**SLC1A1 Amino acid transporter in Sus scrofa**

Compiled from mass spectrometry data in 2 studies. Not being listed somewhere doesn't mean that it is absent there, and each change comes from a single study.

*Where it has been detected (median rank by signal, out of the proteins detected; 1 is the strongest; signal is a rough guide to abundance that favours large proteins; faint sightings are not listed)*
ileum | no. 960 of 3300 (1 study)
jejunum | no. 1000 of 3500 (1 study)
anterior pituitary cells | no. 2500 of 6400 (1 study)